Candida albicans IDH2 (Isocitrate dehydrogenase)

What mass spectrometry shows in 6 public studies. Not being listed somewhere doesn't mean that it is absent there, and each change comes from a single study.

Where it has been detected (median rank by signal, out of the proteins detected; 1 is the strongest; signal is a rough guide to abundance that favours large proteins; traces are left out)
• cultured cells: rank 160 of 3600 (3 studies, 140 to 200)
• bone marrow-derived macrophages (Mus musculus with Candida albicans): rank 400 of 9300 (1 study)

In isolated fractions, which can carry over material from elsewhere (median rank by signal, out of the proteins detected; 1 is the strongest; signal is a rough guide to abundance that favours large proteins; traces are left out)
• cultured cells, mitochondria: rank 16 of 2000 (1 study)
• biofilm, extracellular vesicles: rank 99 of 400 (1 study)